## COX6B – Cytochrome c oxidase subunit, Pleurotus ostreatus

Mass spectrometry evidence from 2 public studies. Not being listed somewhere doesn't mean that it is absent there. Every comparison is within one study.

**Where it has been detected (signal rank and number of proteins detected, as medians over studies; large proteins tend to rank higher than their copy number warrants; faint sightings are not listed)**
* cultured cells	rank 1200 of 3500 (2 studies)

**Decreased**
* xylose only vs glucose only as carbon source, in Pleurotus ostreatus mycelium grown in submerged culture: 2-fold (n=2)
* 30% glucose/70% xylose vs glucose only as carbon source, in Pleurotus ostreatus mycelium grown in submerged culture: 1.6-fold (n=2)